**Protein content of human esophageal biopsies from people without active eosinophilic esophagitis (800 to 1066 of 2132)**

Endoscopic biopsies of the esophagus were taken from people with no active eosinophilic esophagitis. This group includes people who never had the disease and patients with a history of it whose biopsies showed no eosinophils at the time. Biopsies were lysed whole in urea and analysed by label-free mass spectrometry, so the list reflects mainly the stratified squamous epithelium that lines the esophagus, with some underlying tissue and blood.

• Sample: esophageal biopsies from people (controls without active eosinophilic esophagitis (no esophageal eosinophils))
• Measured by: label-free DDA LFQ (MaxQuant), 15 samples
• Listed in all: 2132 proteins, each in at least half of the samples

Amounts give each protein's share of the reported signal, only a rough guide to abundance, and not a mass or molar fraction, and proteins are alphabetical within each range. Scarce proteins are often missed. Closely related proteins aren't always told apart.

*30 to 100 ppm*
{"symbol": "ACAA1", "name": "3-ketoacyl-CoA thiolase, peroxisomal"}
{"symbol": "ACAT2", "name": "Acetyl-CoA acetyltransferase, cytosolic"}
{"symbol": "ACLY", "name": "ATP-citrate synthase"}
{"symbol": "ACOX1", "name": "Peroxisomal acyl-coenzyme A oxidase 1"}
{"symbol": "ACTR1A", "name": "Alpha-centractin"}
{"symbol": "ADK", "name": "Adenosine kinase"}
{"symbol": "AFDN", "name": "Afadin"}
{"symbol": "AIMP1", "name": "Aminoacyl tRNA synthase complex-interacting multifunctional protein 1"}
{"symbol": "AK3", "name": "GTP:AMP phosphotransferase AK3, mitochondrial"}
{"symbol": "AKR1C2", "name": "Aldo-keto reductase family 1 member C2"}
{"symbol": "AKR7A2", "name": "Aflatoxin B1 aldehyde reductase member 2"}
{"symbol": "ALDH3A2", "name": "Aldehyde dehydrogenase family 3 member A2"}
{"symbol": "ALDH6A1", "name": "Methylmalonate-semialdehyde/malonate-semialdehyde dehydrogenase [acylating], mitochondrial"}
{"symbol": "ALDH7A1", "name": "Alpha-aminoadipic semialdehyde dehydrogenase"}
{"symbol": "ANP32A", "name": "Acidic leucine-rich nuclear phosphoprotein 32 family member A"}
{"symbol": "AP1B1", "name": "AP-1 complex subunit beta-1"}
{"symbol": "APEH", "name": "Acylamino-acid-releasing enzyme"}
{"symbol": "API5", "name": "Apoptosis inhibitor 5"}
{"symbol": "ARHGDIB", "name": "Rho GDP-dissociation inhibitor 2"}
{"symbol": "ARL8B", "name": "ADP-ribosylation factor-like protein 8B"}
{"symbol": "ARPC1B", "name": "Actin-related protein 2/3 complex subunit 1B"}
{"symbol": "ARPC5L", "name": "Actin-related protein 2/3 complex subunit 5-like protein"}
{"symbol": "ATP5F1C", "name": "ATP synthase F(1) complex subunit gamma, mitochondrial"}
{"symbol": "ATP5PB", "name": "ATP synthase peripheral stalk subunit b, mitochondrial"}
{"symbol": "ATP5PF", "name": "ATP synthase peripheral stalk subunit F6, mitochondrial"}
{"symbol": "ATP6V1A", "name": "V-type proton ATPase catalytic subunit A"}
{"symbol": "ATP6V1B2", "name": "V-type proton ATPase subunit B, brain isoform"}
{"symbol": "ATP6V1E1", "name": "V-type proton ATPase subunit E 1"}
{"symbol": "BCAP31", "name": "B-cell receptor-associated protein 31"}
{"symbol": "BLMH", "name": "Bleomycin hydrolase"}
{"symbol": "BLVRA", "name": "Biliverdin reductase A"}
{"symbol": "BOLA2", "name": "BolA-like protein 2"}
{"symbol": "BZW1", "name": "eIF5-mimic protein 2"}
{"symbol": "C1QBP", "name": "Complement component 1 Q subcomponent-binding protein, mitochondrial"}
{"symbol": "C4B", "name": "Complement C4-B"}
{"symbol": "CAND1", "name": "Cullin-associated NEDD8-dissociated protein 1"}
{"symbol": "CAPN2", "name": "Calpain-2 catalytic subunit"}
{"symbol": "CAVIN1", "name": "Caveolae-associated protein 1"}
{"symbol": "CCDC6", "name": "Coiled-coil domain-containing protein 6"}
{"symbol": "CDC37", "name": "Hsp90 co-chaperone Cdc37"}
{"symbol": "CFB", "name": "Complement factor B"}
{"symbol": "CHMP1B", "name": "Charged multivesicular body protein 1b"}
{"symbol": "CHMP2A", "name": "Charged multivesicular body protein 2a"}
{"symbol": "CNDP2", "name": "Cytosolic non-specific dipeptidase"}
{"symbol": "CNN2", "name": "Calponin-2"}
{"symbol": "CNP", "name": "2',3'-cyclic-nucleotide 3'-phosphodiesterase"}
{"symbol": "COPA", "name": "Coatomer subunit alpha"}
{"symbol": "COPB2", "name": "Coatomer subunit beta'"}
{"symbol": "COPG1", "name": "Coatomer subunit gamma-1"}
{"symbol": "COX7A2", "name": "Cytochrome c oxidase subunit 7A2, mitochondrial"}
{"symbol": "CP", "name": "Ceruloplasmin"}
{"symbol": "CPOX", "name": "Oxygen-dependent coproporphyrinogen-III oxidase, mitochondrial"}
{"symbol": "CSK", "name": "Tyrosine-protein kinase CSK"}
{"symbol": "CSRP2", "name": "Cysteine and glycine-rich protein 2"}
{"symbol": "CST3", "name": "Cystatin-C"}
{"symbol": "CUL3", "name": "Cullin-3"}
{"symbol": "CYB5A", "name": "Cytochrome b5"}
{"symbol": "CYFIP1", "name": "Cytoplasmic FMR1-interacting protein 1"}
{"symbol": "DARS1", "name": "Aspartate--tRNA ligase, cytoplasmic"}
{"symbol": "DCTN1", "name": "Dynactin subunit 1"}
{"symbol": "DCTN2", "name": "Dynactin subunit 2"}
{"symbol": "DCXR", "name": "L-xylulose reductase"}
{"symbol": "DHRS1", "name": "Dehydrogenase/reductase SDR family member 1"}
{"symbol": "DHX9", "name": "ATP-dependent RNA helicase A"}
{"symbol": "DLST", "name": "Dihydrolipoyllysine-residue succinyltransferase component of 2-oxoglutarate dehydrogenase complex, mitochondrial"}
{"symbol": "DNAJA2", "name": "DnaJ homolog subfamily A member 2"}
{"symbol": "DNPH1", "name": "5-hydroxymethyl-dUMP N-hydrolase"}
{"symbol": "DSG1", "name": "Desmoglein-1"}
{"symbol": "DUT", "name": "Deoxyuridine 5'-triphosphate nucleotidohydrolase, mitochondrial"}
{"symbol": "DYNC1H1", "name": "Cytoplasmic dynein 1 heavy chain 1"}
{"symbol": "EIF1AX/EIF1AY", "name": "Eukaryotic translation initiation factor 1A, X-chromosomal"}
{"symbol": "EIF2S1", "name": "Eukaryotic translation initiation factor 2 subunit 1"}
{"symbol": "EIF3B", "name": "Eukaryotic translation initiation factor 3 subunit B"}
{"symbol": "EIF3C/EIF3CL", "name": "Eukaryotic translation initiation factor 3 subunit C"}
{"symbol": "EIF3D", "name": "Eukaryotic translation initiation factor 3 subunit D"}
{"symbol": "EIF3H", "name": "Eukaryotic translation initiation factor 3 subunit H"}
{"symbol": "EIF5", "name": "Eukaryotic translation initiation factor 5"}
{"symbol": "ELAVL1", "name": "ELAV-like protein 1"}
{"symbol": "ELOB", "name": "Elongin-B"}
{"symbol": "ELOC", "name": "Elongin-C"}
{"symbol": "EPB41L1", "name": "Band 4.1-like protein 1"}
{"symbol": "ESRP1", "name": "Epithelial splicing regulatory protein 1"}
{"symbol": "ETF1", "name": "Eukaryotic peptide chain release factor subunit 1"}
{"symbol": "ETFA", "name": "Electron transfer flavoprotein subunit alpha, mitochondrial"}
{"symbol": "ETFB", "name": "Electron transfer flavoprotein subunit beta"}
{"symbol": "ETHE1", "name": "Persulfide dioxygenase ETHE1, mitochondrial"}
{"symbol": "EWSR1", "name": "RNA-binding protein EWS"}
{"symbol": "F11R", "name": "Junctional adhesion molecule A"}
{"symbol": "FARSB", "name": "Phenylalanine--tRNA ligase beta subunit"}
{"symbol": "FDPS", "name": "Farnesyl pyrophosphate synthase"}
{"symbol": "FDXR", "name": "NADPH:adrenodoxin oxidoreductase, mitochondrial"}
{"symbol": "FTH1", "name": "Ferritin heavy chain"}
{"symbol": "FUBP1", "name": "Far upstream element-binding protein 1"}
{"symbol": "GALE", "name": "UDP-glucose 4-epimerase"}
{"symbol": "GART", "name": "Trifunctional purine biosynthetic protein adenosine-3"}
{"symbol": "GLOD4", "name": "Glyoxalase domain-containing protein 4"}
{"symbol": "GLRX3", "name": "Glutaredoxin-3"}
{"symbol": "GLTP", "name": "Glycolipid transfer protein"}
{"symbol": "GLUL", "name": "Glutamine synthetase"}
{"symbol": "GMDS", "name": "GDP-mannose 4,6 dehydratase"}
{"symbol": "GNG12", "name": "Guanine nucleotide-binding protein G(I)/G(S)/G(O) subunit gamma-12"}
{"symbol": "GRHPR", "name": "Glyoxylate reductase/hydroxypyruvate reductase"}
{"symbol": "GSR", "name": "Glutathione reductase, mitochondrial"}
{"symbol": "GSS", "name": "Glutathione synthetase"}
{"symbol": "GSTK1", "name": "Glutathione S-transferase kappa 1"}
{"symbol": "GSTO1", "name": "Glutathione S-transferase omega-1"}
{"symbol": "HDLBP", "name": "Vigilin"}
{"symbol": "HEBP2", "name": "Heme-binding protein 2"}
{"symbol": "HLA-A", "name": "HLA class I histocompatibility antigen, A alpha chain"}
{"symbol": "HMGCS1", "name": "Hydroxymethylglutaryl-CoA synthase, cytoplasmic"}
{"symbol": "HNRNPR", "name": "Heterogeneous nuclear ribonucleoprotein R"}
{"symbol": "HSPB8", "name": "Heat shock protein beta-8"}
{"symbol": "IARS2", "name": "Isoleucine--tRNA ligase, mitochondrial"}
{"symbol": "IGHM", "name": "Immunoglobulin heavy constant mu"}
{"symbol": "IGKV3-11/IGKV3D-11", "name": "Immunoglobulin kappa variable 3-11"}
{"symbol": "IL36A", "name": "Interleukin-36 alpha"}
{"symbol": "IMPA2", "name": "Inositol monophosphatase 2"}
{"symbol": "ISOC2", "name": "Isochorismatase domain-containing protein 2"}
{"symbol": "ITPA", "name": "Inosine triphosphate pyrophosphatase"}
{"symbol": "KGD4", "name": "Alpha-ketoglutarate dehydrogenase component 4"}
{"symbol": "KIF5B", "name": "Kinesin-1 heavy chain"}
{"symbol": "KLK11", "name": "Kallikrein-11"}
{"symbol": "KRT17", "name": "Keratin, type I cytoskeletal 17"}
{"symbol": "LAMP1", "name": "Lysosome-associated membrane glycoprotein 1"}
{"symbol": "LRRC47", "name": "Leucine-rich repeat-containing protein 47"}
{"symbol": "LRRC59", "name": "Leucine-rich repeat-containing protein 59"}
{"symbol": "MAB21L4", "name": "Protein mab-21-like 4"}
{"symbol": "MAPK1", "name": "Mitogen-activated protein kinase 1"}
{"symbol": "MAPRE1", "name": "Microtubule-associated protein RP/EB family member 1"}
{"symbol": "MAT2A", "name": "S-adenosylmethionine synthase isoform type-2"}
{"symbol": "MBNL1", "name": "Muscleblind-like protein 1"}
{"symbol": "METAP1", "name": "Methionine aminopeptidase 1"}
{"symbol": "MPST", "name": "3-mercaptopyruvate sulfurtransferase"}
{"symbol": "MT-CO2", "name": "Cytochrome c oxidase subunit 2"}
{"symbol": "MTAP", "name": "S-methyl-5'-thioadenosine phosphorylase"}
{"symbol": "MTCH2", "name": "Mitochondrial carrier homolog 2"}
{"symbol": "MYDGF", "name": "Myeloid-derived growth factor"}
{"symbol": "NAPRT", "name": "Nicotinate phosphoribosyltransferase"}
{"symbol": "NARS1", "name": "Asparagine--tRNA ligase, cytoplasmic"}
{"symbol": "NDUFA5", "name": "NADH dehydrogenase [ubiquinone] 1 alpha subcomplex subunit 5"}
{"symbol": "NDUFA7", "name": "NADH dehydrogenase [ubiquinone] 1 alpha subcomplex subunit 7"}
{"symbol": "NDUFS1", "name": "NADH-ubiquinone oxidoreductase 75 kDa subunit, mitochondrial"}
{"symbol": "NDUFV1", "name": "NADH dehydrogenase [ubiquinone] flavoprotein 1, mitochondrial"}
{"symbol": "NECTIN4", "name": "Nectin-4"}
{"symbol": "NEDD8", "name": "Ubiquitin-like protein NEDD8"}
{"symbol": "NQO1", "name": "NAD(P)H dehydrogenase [quinone] 1"}
{"symbol": "NUDC", "name": "Nuclear migration protein nudC"}
{"symbol": "NUDT5", "name": "ADP-sugar pyrophosphatase"}
{"symbol": "OGDH", "name": "2-oxoglutarate dehydrogenase complex component E1"}
{"symbol": "OLA1", "name": "Obg-like ATPase 1"}
{"symbol": "OTUB1", "name": "Ubiquitin thioesterase OTUB1"}
{"symbol": "OXCT1", "name": "Succinyl-CoA:3-ketoacid coenzyme A transferase 1, mitochondrial"}
{"symbol": "PAFAH1B2", "name": "Platelet-activating factor acetylhydrolase IB subunit alpha2"}
{"symbol": "PCNP", "name": "PEST proteolytic signal-containing nuclear protein"}
{"symbol": "PDAP1", "name": "28 kDa heat- and acid-stable phosphoprotein"}
{"symbol": "PDCD5", "name": "Programmed cell death protein 5"}
{"symbol": "PDHA1", "name": "Pyruvate dehydrogenase E1 component subunit alpha, somatic form, mitochondrial"}
{"symbol": "PDHB", "name": "Pyruvate dehydrogenase E1 component subunit beta, mitochondrial"}
{"symbol": "PDLIM4", "name": "PDZ and LIM domain protein 4"}
{"symbol": "PDXK", "name": "Pyridoxal kinase"}
{"symbol": "PITPNA", "name": "Phosphatidylinositol transfer protein alpha isoform"}
{"symbol": "PITPNB", "name": "Phosphatidylinositol transfer protein beta isoform"}
{"symbol": "PKN2", "name": "Serine/threonine-protein kinase N2"}
{"symbol": "PLG", "name": "Plasminogen"}
{"symbol": "PPA2", "name": "Inorganic pyrophosphatase 2, mitochondrial"}
{"symbol": "PPIF", "name": "Peptidyl-prolyl cis-trans isomerase F, mitochondrial"}
{"symbol": "PRDX4", "name": "Peroxiredoxin-4"}
{"symbol": "PRKAR2A", "name": "cAMP-dependent protein kinase type II-alpha regulatory subunit"}
{"symbol": "PRRC2C", "name": "Protein PRRC2C"}
{"symbol": "PSAP", "name": "Prosaposin"}
{"symbol": "PSMB4", "name": "Proteasome subunit beta type-4"}
{"symbol": "PSMC1", "name": "26S proteasome regulatory subunit 4"}
{"symbol": "Psmc2", "name": "26S proteasome regulatory subunit 7"}
{"symbol": "PSMC3", "name": "26S proteasome regulatory subunit 6A"}
{"symbol": "PSMD1", "name": "26S proteasome non-ATPase regulatory subunit 1"}
{"symbol": "PSMD4", "name": "26S proteasome non-ATPase regulatory subunit 4"}
{"symbol": "PSMD7", "name": "26S proteasome non-ATPase regulatory subunit 7"}
{"symbol": "PSME1", "name": "Proteasome activator complex subunit 1"}
{"symbol": "PTBP3", "name": "Polypyrimidine tract-binding protein 3"}
{"symbol": "PTGFRN", "name": "Prostaglandin F2 receptor negative regulator"}
{"symbol": "PTPA", "name": "Serine/threonine-protein phosphatase 2A activator"}
{"symbol": "PYGL", "name": "Glycogen phosphorylase, liver form"}
{"symbol": "RAB11FIP1", "name": "Rab11 family-interacting protein 1"}
{"symbol": "RAB25", "name": "Ras-related protein Rab-25"}
{"symbol": "RAB7A", "name": "Ras-related protein Rab-7a"}
{"symbol": "RALA", "name": "Ras-related protein Ral-A"}
{"symbol": "RANBP3", "name": "Ran-binding protein 3"}
{"symbol": "RAP1B", "name": "Ras-related protein Rap-1b"}
{"symbol": "RARS1", "name": "Arginine--tRNA ligase, cytoplasmic"}
{"symbol": "RBBP4", "name": "Histone-binding protein RBBP4"}
{"symbol": "RHOG", "name": "Rho-related GTP-binding protein RhoG"}
{"symbol": "RNPEP", "name": "Aminopeptidase B"}
{"symbol": "RRBP1", "name": "Ribosome-binding protein 1"}
{"symbol": "RUVBL1", "name": "RuvB-like 1"}
{"symbol": "RUVBL2", "name": "RuvB-like 2"}
{"symbol": "SAA4", "name": "Serum amyloid A-4 protein"}
{"symbol": "SAFB", "name": "Scaffold attachment factor B1"}
{"symbol": "SAMHD1", "name": "Deoxynucleoside triphosphate triphosphohydrolase SAMHD1"}
{"symbol": "SARS1", "name": "Serine--tRNA ligase, cytoplasmic"}
{"symbol": "SCAMP2", "name": "Secretory carrier-associated membrane protein 2"}
{"symbol": "SDHA", "name": "Succinate dehydrogenase [ubiquinone] flavoprotein subunit, mitochondrial"}
{"symbol": "SEC13", "name": "Protein SEC13 homolog"}
{"symbol": "SEPTIN9", "name": "Septin-9"}
{"symbol": "Sf1", "name": "Splicing factor 1"}
{"symbol": "SF3A3", "name": "Splicing factor 3A subunit 3"}
{"symbol": "SF3B2", "name": "Splicing factor 3B subunit 2"}
{"symbol": "SF3B5", "name": "Splicing factor 3B subunit 5"}
{"symbol": "SH3BGRL", "name": "Adapter SH3BGRL"}
{"symbol": "SH3GLB1", "name": "Endophilin-B1"}
{"symbol": "SHMT1", "name": "Serine hydroxymethyltransferase, cytosolic"}
{"symbol": "SLC25A6", "name": "ADP/ATP translocase 3"}
{"symbol": "SLC4A1", "name": "Band 3 anion transport protein"}
{"symbol": "SLC7A5", "name": "Large neutral amino acids transporter small subunit 1"}
{"symbol": "SLIRP", "name": "SRA stem-loop-interacting RNA-binding protein, mitochondrial"}
{"symbol": "SLK", "name": "STE20-like serine/threonine-protein kinase"}
{"symbol": "SNRPB/SNRPN", "name": "Small nuclear ribonucleoprotein-associated proteins B and B'"}
{"symbol": "SNRPD1", "name": "Small nuclear ribonucleoprotein Sm D1"}
{"symbol": "SNRPE", "name": "Small nuclear ribonucleoprotein E"}
{"symbol": "SNRPF", "name": "Small nuclear ribonucleoprotein F"}
{"symbol": "SNRPG/SNRPGP15", "name": "Small nuclear ribonucleoprotein G"}
{"symbol": "SNU13", "name": "NHP2-like protein 1"}
{"symbol": "SNX12", "name": "Sorting nexin-12"}
{"symbol": "SNX2", "name": "Sorting nexin-2"}
{"symbol": "SOD3", "name": "Extracellular superoxide dismutase [Cu-Zn]"}
{"symbol": "SPINK7", "name": "Serine protease inhibitor Kazal-type 7"}
{"symbol": "SPINT1", "name": "Kunitz-type protease inhibitor 1"}
{"symbol": "SPTBN1", "name": "Spectrin beta chain, non-erythrocytic 1"}
{"symbol": "SRI", "name": "Sorcin"}
{"symbol": "SRPRB", "name": "Signal recognition particle receptor subunit beta"}
{"symbol": "SRSF10", "name": "Serine/arginine-rich splicing factor 10"}
{"symbol": "SSB", "name": "Lupus La protein"}
{"symbol": "STK24", "name": "Serine/threonine-protein kinase 24"}
{"symbol": "STRAP", "name": "Serine-threonine kinase receptor-associated protein"}
{"symbol": "SUCLG1", "name": "Succinate--CoA ligase [ADP/GDP-forming] subunit alpha, mitochondrial"}
{"symbol": "SULT2B1", "name": "Sulfotransferase 2B1"}
{"symbol": "TAF15", "name": "TATA-binding protein-associated factor 2N"}
{"symbol": "TARDBP", "name": "TAR DNA-binding protein 43"}
{"symbol": "TARS1", "name": "Threonine--tRNA ligase 1, cytoplasmic"}
{"symbol": "TES", "name": "Testin"}
{"symbol": "TFG", "name": "Protein TFG"}
{"symbol": "TJP2", "name": "Tight junction protein 2"}
{"symbol": "TKFC", "name": "Triokinase/FMN cyclase"}
{"symbol": "TMED9", "name": "Transmembrane emp24 domain-containing protein 9"}
{"symbol": "TMPO", "name": "Lamina-associated polypeptide 2, isoforms beta/gamma"}
{"symbol": "TOMM70", "name": "Mitochondrial import receptor subunit TOM70"}
{"symbol": "TPM2", "name": "Tropomyosin beta chain"}
{"symbol": "TRIM16", "name": "Tripartite motif-containing protein 16"}
{"symbol": "TRIM25", "name": "E3 ubiquitin/ISG15 ligase TRIM25"}
{"symbol": "TRIP10", "name": "Cdc42-interacting protein 4"}
{"symbol": "TTC22", "name": "Tetratricopeptide repeat protein 22"}
{"symbol": "TTR", "name": "Transthyretin"}
{"symbol": "TUBA1A", "name": "Tubulin alpha-1A chain"}
{"symbol": "U2AF1", "name": "Splicing factor U2AF 35 kDa subunit"}
{"symbol": "UBA52", "name": "Ubiquitin-ribosomal protein eL40 fusion protein"}
{"symbol": "UBE2M", "name": "NEDD8-conjugating enzyme Ubc12"}
{"symbol": "UBL5", "name": "Ubiquitin-like protein 5"}
{"symbol": "UGP2", "name": "UTP--glucose-1-phosphate uridylyltransferase"}
{"symbol": "UPP1", "name": "Uridine phosphorylase 1"}
{"symbol": "USP14", "name": "Ubiquitin carboxyl-terminal hydrolase 14"}
{"symbol": "VAPB", "name": "Vesicle-associated membrane protein-associated protein B/C"}
{"symbol": "VARS1", "name": "Valine--tRNA ligase"}
{"symbol": "VDAC3", "name": "Non-selective voltage-gated ion channel VDAC3"}
{"symbol": "VPS28", "name": "Vacuolar protein sorting-associated protein 28 homolog"}
{"symbol": "VSIG10L", "name": "V-set and immunoglobulin domain-containing protein 10-like"}
{"symbol": "WARS1", "name": "Tryptophan--tRNA ligase, cytoplasmic"}
{"symbol": "WASF2", "name": "Actin-binding protein WASF2"}
{"symbol": "ZYX", "name": "Zyxin"}